== Missing-in-metastasis (MIM) binding partners in Drosophila melanogaster larval salivary glands by anti-GFP pull-down (1 to 359 of 719) ==

Missing-in-metastasis (MIM) is an I-BAR domain protein that binds and shapes membranes and links them to actin regulators. In fruit fly salivary glands it marks the exposed pseudopodia that large secretory vesicles project at the apical membrane, where fusion takes place. An Emerald-tagged MIM was expressed in the glands of third instar larvae with the C135-GAL4 driver. Glands were chemically crosslinked, lysed and immunoprecipitated with anti-GFP beads, and the results were compared with the same pull-down from yellow white glands that carry no tagged protein.

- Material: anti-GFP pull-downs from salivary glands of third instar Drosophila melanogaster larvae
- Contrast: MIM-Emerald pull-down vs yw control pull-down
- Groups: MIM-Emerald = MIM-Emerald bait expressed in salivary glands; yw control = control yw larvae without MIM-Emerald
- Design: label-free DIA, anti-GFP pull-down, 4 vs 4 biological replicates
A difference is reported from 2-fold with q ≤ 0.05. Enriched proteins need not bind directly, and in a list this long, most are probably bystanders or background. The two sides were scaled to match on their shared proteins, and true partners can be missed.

Of 4554 proteins tested, 719 were enriched.

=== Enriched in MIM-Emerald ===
gene	protein	factor
mim	Isoform of A0A0B4JCZ8, Missing-in-metastasis, isoform E	2000x
lva	Protein lava lamp	13x
Frl	Formin-like protein	13x
Abi	Abelson interacting protein, isoform D	12x
Cyfip	Cytoplasmic FMR1-interacting protein	12x
SCAR	Wiskott-Aldrich syndrome protein family member	12x
CG10857	Isoform of Q9VZN0, LD44321p	12x
Dmel\CG9795	Isoform of Q8IPM6, FI02065p	10x
smash	Isoform of Q0KIC3, Smallish, isoform O	10x
PAN3	PAN2-PAN3 deadenylation complex subunit PAN3	8.9x
Plp	Isoform of Q400N2, Pericentrin-like protein, isoform P	8.7x
ec	Echinus splice form 3	8.7x
Evi5	Ecotropic viral integration site 5 ortholog	8.3x
PAN2	PAN2-PAN3 deadenylation complex catalytic subunit PAN2	8.3x
cana	Isoform of Q9VKH9, CENP-ana, isoform B	8.2x
Hem	Membrane-associated protein Hem	8.1x
CG3857	Protein SMG9	8x
sav	Scaffold protein salvador	7.6x
GM130	Golgi matrix protein 130 kD	7.4x
Dlg5	Isoform of Q9VKG8, Discs large 5, isoform D	7.4x
Gmap	Golgi microtubule-associated protein, isoform D	7.2x
Dmel\CG18596	LP02352p	7.1x
zip	Myosin heavy chain, non-muscle	7.1x
Tango1	Transport and Golgi organization protein 1	7.1x
Cortactin	Cortactin, isoform A	6.9x
Mlc-c	Myosin-2 essential light chain	6.9x
kst	Karst, isoform E	6.9x
CLIP-190	Restin homolog	6.8x
Dif	Dorsal-related immunity factor Dif	6.7x
Neurl4	Neuralized E3 ubiquitin protein ligase 4	6.7x
melt	Protein melted	6.6x
Rad9	Cell cycle checkpoint control protein Rad9	6.6x
mxt	Eukaryotic translation initiation factor 4E-binding protein Mextli	6.4x
p	BLOC-2 complex member HPS5 homolog	6.3x
nonC	Serine/threonine-protein kinase Smg1	6.3x
trio	Trio, isoform A	6.2x
Tab2	Isoform of Q6NQZ7, TAK1-associated binding protein 2, isoform C	6.1x
Sec16	Isoform of X2JEM2, Secretory 16, isoform D	6.1x
TU37B1	LD29741p	6.1x
Hrs	Hepatocyte growth factor-regulated tyrosine kinase substrate	6x
Vps16A	Vacuolar protein sorting-associated protein 16 homolog	6x
Apc	APC-like, isoform A	6x
cno	Isoform of Q9VN82, Canoe, isoform I	5.9x
gukh	Wiskott-Aldrich syndrome protein family member	5.9x
Abp1	Drebrin-like protein	5.8x
bif	Isoform of M9PHA0, Bifocal, isoform D	5.8x
mdu	Meduse	5.8x
AGO2	Protein argonaute-2	5.8x
Prosap	Isoform of A1Z9K8, Prosap, isoform D	5.8x
CG11572	Uncharacterized protein, isoform B	5.7x
Stam	Jak pathway signal transduction adaptor molecule	5.7x
IKKepsilon	FI05319p	5.7x
Fhos	Formin homology 2 domain containing, isoform I	5.7x
Strica	DREAM	5.7x
ine	Sodium- and chloride-dependent GABA transporter ine	5.7x
tacc	Transforming acidic coiled-coil protein, isoform K	5.7x
Cog7	Conserved oligomeric Golgi complex subunit 7	5.6x
jvl	Isoform of A0A0B4K682, Javelin-like, isoform F	5.6x
GCC88	GRIP and coiled-coil domain containing 88 kDa	5.6x
spdi	FI18193p1	5.5x
Ude	Uracil-DNA degrading factor, isoform B	5.5x
key	NF-kappa-B essential modulator	5.5x
Vps26	Vacuolar protein sorting-associated protein 26	5.5x
mask	Ankyrin repeat and KH domain-containing protein mask	5.4x
Sptz	Zinc finger FYVE domain-containing protein 26 homolog	5.4x
eIF4G2	Eukaryotic translation initiation factor 4G2, isoform A	5.4x
Dmel\CG15435	AT19250p	5.4x
Pepck1	Phosphoenolpyruvate carboxykinase [GTP]	5.3x
drk	Growth factor receptor-bound protein 2	5.3x
Patronin	Patronin	5.2x
spn-F	Protein spindle-F	5.2x
hebe	GH10642p	5.2x
RhoGAP1A	Isoform of X2JC00, GH15984p	5.2x
Slmap	Sarcolemmal membrane-associated protein	5.2x
Nadsyn	Glutamine-dependent NAD(+) synthetase	5.2x
fliI	Protein flightless-1	5.2x
robo1	Roundabout 1, isoform A	5.2x
Hsp70Ab/Hsp70Aa/Hsp70Ba/…	Major heat shock 70 kDa protein Ab	5.2x
ASPP	Isoform of Q86BG1, Ankyrin-repeat, SH3-domain, and Proline-rich-region containing protein, isoform C	5.1x
siz	Isoform of Q9VP80, Loner ISO2	5.1x
egl	Egalitarian, isoform B	5.1x
faf	Probable ubiquitin carboxyl-terminal hydrolase FAF	5.1x
GAPcenA	GTPase activating protein and centrosome-associated, isoform B	5.1x
BcDNA:AT13896	Uncharacterized protein, isoform B	5.1x
Tak1	Mitogen-activated protein kinase kinase kinase 7	5.1x
anon-15Db	FI18040p1	5.1x
gw	Protein Gawky	5.1x
Motor	Protein movement modulator	5x
Dys	Dystrophin, isoforms A/C/F/G/H	5x
gek	Serine/threonine-protein kinase Genghis Khan	5x
Dmel\CG5886	GH01188p	5x
Zyx	Isoform of Q9N675, LD06023 isoform	4.9x
tun	Protein N-terminal glutamine amidohydrolase	4.9x
GEFmeso	FI17866p1	4.9x
dnc	3',5'-cyclic-AMP phosphodiesterase	4.8x
slmb	Isoform of A0A0B4KHK1, LD08669p	4.8x
cmb	Combover, isoform A	4.8x
CG7472	FI13065p	4.8x
Atg17	Autophagy-related 17, isoform B	4.8x
Cka	Connector of kinase to AP-1, isoform E	4.7x
Clc	Clathrin light chain	4.7x
Dmel\CG7139	Smr domain-containing protein	4.7x
RtGEF	Isoform of A8DZ19, Rho-type guanine nucleotide exchange factor, isoform D	4.7x
Cog6	Conserved oligomeric Golgi complex subunit 6	4.7x
baz	Isoform of Q0KHR3, Bazooka, isoform A	4.7x
Nost	Nostrin, isoform H	4.7x
Asap	ArfGAP with SH3 domain, ANK repeat and PH domain-containing protein	4.7x
RapGAP1	Rap GTPase activating protein 1, isoform H	4.7x
cher	Filamin-A	4.7x
Rassf	LD40758p	4.6x
l(3)04053	Lethal (3) 04053	4.6x
Sarm	NAD(+) hydrolase sarm1	4.6x
dlt	Protein disks lost	4.6x
Veneno	Tudor domain-containing protein 1	4.6x
Cog4	Conserved oligomeric Golgi complex subunit 4	4.6x
nocte	Isoform of Q9W2U7, No circadian temperature entrainment, isoform D	4.6x
milt	Trafficking kinesin-binding protein milt	4.6x
Ack	Activated Cdc42 kinase Ack	4.6x
ssp2	LD42058p	4.6x
Dap160	Dynamin associated protein 160, isoform D	4.6x
tamo	Protein tamozhennic	4.5x
Lk6	non-specific serine/threonine protein kinase	4.5x
Fak	Focal adhesion kinase, isoform D	4.5x
didum	Dilute class unconventional myosin, isoform C	4.5x
sowah	Sosondowah, isoform G	4.5x
WUN-like	GH04282p	4.5x
FAM21	WASH complex subunit 2	4.5x
Lerp	Lysosomal enzyme receptor protein, isoform E	4.5x
CG31653	Uncharacterized protein, isoform F	4.5x
Adcy1	Adenylate cyclase 1	4.5x
Rbpn-5	LD23155p	4.5x
CT7856	RE68558p	4.5x
Hsp70Ba/Hsp70Bc/Hsp70Bb/…	Major heat shock 70 kDa protein Ba	4.5x
aux	Isoform of Q9VMY8, Auxilin, isoform D	4.4x
Dark	Apoptosome protein Dark	4.4x
Traf6	GH01161p	4.4x
Tsc1	LD23779p	4.4x
Pop2	Isoform of X2JCC3, poly(A)-specific ribonuclease	4.4x
homer	Isoform of Q0E8S7, Homer	4.4x
Not1	Isoform of A0A0B4LEZ3, Not1, isoform D	4.4x
Tmf	FI19713p1	4.4x
CG9951	Coiled-coil domain-containing protein 22 homolog	4.4x
Magi	LD27118p	4.3x
Girdin	Isoform of Q9VZT7, Girdin, isoform C	4.3x
Dmel\CG11168	Uncharacterized protein, isoform E	4.3x
Lasp	LIM and SH3 domain protein Lasp	4.3x
cnk	Connector enhancer of KSR protein CNK	4.3x
Pgam5	Serine/threonine-protein phosphatase Pgam5, mitochondrial	4.3x
NKAIN	Sodium/potassium-transporting ATPase subunit beta-1-interacting protein	4.3x
Dmel\CG14131	Uncharacterized protein, isoform B	4.3x
Axn	Axin	4.3x
l(3)05822	LD44138p	4.3x
Not3	CCR4-NOT transcription complex subunit 3, isoform A	4.3x
mon2	Protein MON2 homolog	4.3x
CG11846	Guanylate cyclase	4.3x
Edc3	Enhancer of mRNA-decapping protein 3	4.2x
SKI3	LP07472p	4.2x
Rok	Rho-associated protein kinase	4.2x
Pez	Pez, isoform A	4.2x
CG18490	Uncharacterized protein, isoform I	4.2x
Regnase-1	LD08718p	4.2x
brun	Protein brunelleschi	4.2x
Ge-1	Enhancer of mRNA-decapping protein 4 homolog	4.2x
Cnot4	Isoform of M9PB92, CCR4-NOT transcription complex subunit 4, isoform H	4.2x
Q8MMD2	Isoform of Q9W111, Epidermal growth factor receptor pathway substrate clone 15, isoform B	4.2x
Liprin-alpha	Liprin-alpha, isoform E	4.1x
Aven	Apoptosis and caspase activation inhibitor, isoform A	4.1x
enc	Protein encore	4.1x
Ccz1	Vacuolar fusion protein CCZ1 homolog	4.1x
qtc	Protein quick-to-court	4.1x
4E-T	Eukaryotic translation initiation factor 4E transporter	4.1x
lqfR	Liquid facets-Related, isoform D	4x
retm	Protein real-time	4x
Gyf	GIGYF family protein Gyf	4x
GckIII	non-specific serine/threonine protein kinase	4x
CG13768	Uncharacterized protein, isoform B	4x
cyst	Isoform of M9PBE1, Cysts, isoform A	4x
GCC185	FI04457p	4x
Wnk	Serine/threonine-protein kinase Wnk	4x
X11L	Isoform of X2JE74, X11L, isoform B	4x
Chc	Clathrin heavy chain	4x
tapas	Isoform of Q0E910, MIP19735p	4x
DIP2	Disco-interacting protein 2	4x
CG8202	VPS35 endosomal protein sorting factor-like	4x
Vps53	Vacuolar protein sorting-associated protein 53 homolog	4x
Atg13	Autophagy-related protein 13 homolog	3.9x
hpo	Serine/threonine-protein kinase hippo	3.9x
BcDNA:GH07466	Uncharacterized protein, isoform C	3.9x
Mhcl	Isoform of Q8INC3, Myosin heavy chain-like, isoform I	3.9x
Dmel\CG8578	LD07988p	3.9x
Abl	Tyrosine-protein kinase Abl	3.9x
Dmel\CG3342	GH18625p	3.9x
Pfdn6	Probable prefoldin subunit 6	3.9x
hook	Protein hook	3.9x
numb	Protein numb	3.9x
DCP1	Decapping protein 1, isoform A	3.9x
wmd	Serine-threonine kinase receptor-associated protein	3.9x
Exo84	Exocyst complex component 8	3.9x
Rilpl	RILP-like protein homolog	3.9x
RhoGEF2	Isoform of A1ZAN6, Rho guanine nucleotide exchange factor 2, isoform G	3.9x
Atg1	non-specific serine/threonine protein kinase	3.9x
PAPLA1	LD21067p	3.9x
Arp3	Actin-related protein 3	3.8x
Dmel\CG6005	LD27322p	3.8x
CG15512	Uncharacterized protein, isoform A	3.8x
cact	NF-kappa-B inhibitor cactus	3.8x
Cog3	Conserved oligomeric Golgi complex subunit 3	3.8x
Brat1	Integrator complex assembly factor Brat1	3.8x
Mer	Moesin/ezrin/radixin homolog 2	3.8x
wash	WASH complex subunit 1	3.8x
Sik3	Isoform of A1ZBC4, non-specific serine/threonine protein kinase	3.8x
r2d2	LD06392p	3.8x
mop	Myopic	3.8x
Naus	CTTNBP2 N-terminal-like protein	3.8x
dor	Vacuolar protein sorting-associated protein 18 homolog	3.8x
fry	Protein furry	3.8x
POSH	RING-type E3 ubiquitin transferase	3.8x
Unr	RNA-binding protein Unr	3.8x
Fkbp14	Isoform of A0A0B4K7C5, peptidylprolyl isomerase	3.7x
BEST:GM10035	Uncharacterized protein, isoform D	3.7x
kri	Krishah, isoform B	3.7x
14-3-3zeta	14-3-3 protein zeta	3.7x
Sec8	Exocyst complex component 4	3.7x
Dmel\CG4853	Uncharacterized protein, isoform C	3.7x
Dmel\CG13531	Uncharacterized protein, isoform B	3.7x
Sec24AB	Isoform of A1Z813, Secretory 24AB, isoform C	3.7x
Ncc69	Isoform of M9PI37, Sodium chloride cotransporter 69, isoform C	3.7x
Dmel\CG9356	GH05665p	3.7x
Lar	Tyrosine-protein phosphatase Lar	3.7x
CanA-14F	Serine/threonine-protein phosphatase 2B catalytic subunit 3	3.7x
Dmel\CG2258	LD35927p	3.7x
Dmel\CG3632	Isoform of Q7YU03, Phosphatidylinositol-3-phosphate phosphatase	3.7x
Afti	Aftiphilin, isoform E	3.7x
Cog2	Conserved oligomeric Golgi complex subunit 2	3.7x
CdGAPr	GTPase-activating protein CdGAPr	3.7x
p115	General vesicular transport factor p115	3.6x
muskelin	FI21269p1	3.6x
Dmel\CG15602	IP09819p	3.6x
Vps51	Vacuolar protein sorting-associated protein 51 homolog	3.6x
mgr	Prefoldin subunit 3	3.6x
sdk	Protein sidekick	3.6x
Golgin245	Golgin-245	3.6x
yki	Transcriptional coactivator yorkie	3.6x
Wdr24	GATOR2 complex protein Wdr24	3.6x
dia	Protein diaphanous	3.6x
Patj	Patj homolog	3.6x
Sgs5bis	Sgs5bis	3.6x
Dmel\CG6330	GH09623p	3.5x
Iml1	GATOR complex protein Iml1	3.5x
CG1846	phosphatidylinositol-3,4-bisphosphate 4-phosphatase	3.5x
TBC1D5	GH10459p	3.5x
Patr-1	Protein associated with topo II related-1, isoform A	3.5x
subdued	Anoctamin	3.5x
Wdr59	GATOR2 complex protein Wdr59	3.5x
IKKbeta	Inhibitor of nuclear factor kappa-B kinase subunit beta	3.5x
unk	RING finger protein unkempt	3.5x
Nin	Ninein homolog	3.5x
CYLD	Cylindromatosis, isoform D	3.5x
l(3)76BDm	FI18195p1	3.5x
tud	Protein tudor	3.5x
Sec15	Exocyst complex component 6	3.5x
unc-45	FI21225p1	3.5x
btsz	Bitesize, isoform I	3.5x
msps	Protein mini spindles	3.5x
Myo61F	Unconventional myosin IC	3.5x
pcm	5'-3' exoribonuclease 1	3.4x
Dmel\CG7518	Uncharacterized protein, isoform F	3.4x
Smg5	LD36341p	3.4x
Helz	Helicase with zinc finger, isoform B	3.4x
Usp10	Isoform of Q9W0L7, Ubiquitin specific protease 10, isoform B	3.4x
14-3-3epsilon	14-3-3 protein epsilon	3.4x
Dyb	Isoform of A8DYB7, Dystrobrevin	3.4x
RhoGAP92B	Rho GTPase-activating protein 92B	3.4x
betaggt-I	Isoform of Q24173, Geranylgeranyl transferase type-1 subunit beta	3.4x
Dmel\CG12024	Uncharacterized protein, isoform C	3.4x
Dmel\CG4325	RING-type E3 ubiquitin transferase	3.4x
CG7701	Uncharacterized protein, isoform F	3.4x
Zdhhc8	Palmitoyltransferase ZDHHC8	3.4x
CG4953	Probable trafficking protein particle complex subunit 13 homolog	3.4x
Diap1	Death-associated inhibitor of apoptosis 1	3.4x
Pi3K92E	PI-3 kinase	3.4x
loco	Regulator of G-protein signaling loco	3.4x
Pi4KIIIalpha	1-phosphatidylinositol 4-kinase	3.4x
CG5521	Probable Rho GTPase-activating protein CG5521	3.4x
Bruce	Isoform of A0A0B4KG50, BIR repeat containing ubiquitin-conjugating enzyme, isoform C	3.3x
roq	RING-type E3 ubiquitin transferase	3.3x
Wdr92	IP21091p	3.3x
Clic	Chloride intracellular channel Clic	3.3x
l(1)G0196	Inositol hexakisphosphate and diphosphoinositol-pentakisphosphate kinase	3.3x
Sec5	Exocyst complex component 2	3.3x
l(2)gl	Lethal(2) giant larvae protein	3.3x
Pfdn2	Probable prefoldin subunit 2	3.3x
dbo	Kelch-like protein diablo	3.3x
CG15099	Protein DOP1 homolog	3.3x
Ufd4	E3 ubiquitin-protein ligase Ufd4	3.3x
Golgin97	Isoform of Q7K4K7, Centrosomin's beautiful sister, isoform B	3.3x
obe	Obelus	3.3x
Ipp	Kelch-like protein diablo	3.3x
boca	LDLR chaperone boca	3.3x
Arpc2	Actin-related protein 2/3 complex subunit 2	3.3x
gig	Isoform of Q9VW83, Gigas, isoform B	3.3x
Usp8	Ubiquitin carboxyl-terminal hydrolase	3.3x
Dysb	Dysbindin protein homolog	3.3x
fmt	Isoform of M9PEH8, Fiery mountain, isoform B	3.3x
Cog1	Conserved oligomeric Golgi complex subunit 1	3.3x
Klp98A	Kinesin-like protein Klp98A	3.3x
CG42460-RA	MIP14151p	3.3x
SMAP	FI20236p1	3.3x
csw	Tyrosine-protein phosphatase corkscrew	3.2x
hep	Dual specificity mitogen-activated protein kinase kinase hemipterous	3.2x
p120ctn	Adherens junction protein p120	3.2x
Sou	GH10162p	3.2x
ck	Myosin-VIIa	3.2x
pigs	GAS2-like protein pickled eggs	3.2x
Arp2	Actin-related protein 2	3.2x
Dmel\CG11710	Isoform of Q9VRA1, AT04454p	3.2x
cg12129	LD21545p	3.2x
car	Vacuolar protein sorting-associated protein 33A	3.2x
BicD	Protein bicaudal D	3.2x
A0A0B4KFR5	Kinesin-like protein unc-104	3.2x
Sec23	Protein transport protein SEC23	3.2x
tyf	Twenty-four, isoform B	3.2x
Vrp1	Isoform of A8DYL3, Verprolin 1, isoform L	3.2x
ssh	Protein phosphatase Slingshot	3.2x
fwd	Four wheel drive, isoform E	3.2x
Epg5	Ectopic P granules protein 5 homolog	3.2x
Liprin-beta	AT31531p	3.2x
Trpm	Transient receptor potential cation channel trpm	3.2x
yuri	Isoform of Q9V435, Yuri gagarin, isoform D	3.2x

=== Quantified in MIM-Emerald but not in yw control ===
gene	description	replicates_detected
CG14261	Uncharacterized protein, isoform G	4/4
Dmel\CG11248	LD44094p	4/4
Dmel\CG14756	RH66388p	4/4
Spef1b	GH24859p	4/4
Dmel\CG6511	IP13783p	4/4
Golgin104	Golgin 104	4/4
Dmel\CG4611	RE45108p	4/4
Dmel\CG5056	Oxidative stress-responsive serine-rich protein 1	4/4
dsh	Segment polarity protein dishevelled	4/4
CG12488	Uncharacterized protein, isoform D	4/4
Socs16D	Suppressor of cytokine signaling at 16D, isoform B	4/4
Dmel\CG6688	MIP11264p	4/4
CG40297	calcium/calmodulin-dependent protein kinase	4/4
Cnb	Centrobin, isoform A	4/4
Rabex-5	Rabaptin-5-associated exchange factor for Rab5	4/4
Tbce	Tubulin-specific chaperone E	4/4
Pex11c	Peroxin 11c, isoform B	4/4
Dmel\CG14408	LD13933p1	4/4
Stacl	Isoform of A0A0B4KEV7, Stac-like, isoform O	4/4
CG32044	Uncharacterized protein, isoform I	4/4
koko	Cyclin-Q	4/4
Dmel\CG31076	Leucine-rich melanocyte differentiation-associated protein	4/4
Nprl3	GATOR complex protein NPRL3	4/4
Ttd14	TRPL translocation defect protein 14	4/4
Dmel\CG6683	LD07728p	4/4
Camta	Isoform of B7YZU4, Calmodulin-binding transcription activator, isoform I	4/4
rogdi	Protein rogdi	4/4
Dmel\CG10011	Uncharacterized protein	4/4
Pura	Isoform of Q7KU89, Puratrophin-1-like, isoform D	4/4
Rtca	RNA 3'-terminal phosphate cyclase	4/4

Four subunits of the WAVE regulatory complex (SCAR, Abi, Cyfip, Hem) are among the most enriched proteins, as are actin and myosin regulators such as cortactin, formin-like, non-muscle myosin II (zip) and its light chain. Golgi matrix and trafficking proteins, including lava lamp, GM130, Gmap, Tango1 and Golgin 104, are also enriched. The bait was overexpressed and crosslinked before lysis, so some partners may be indirect. The control flies also lack the driver and transgene, so their genetic background differs.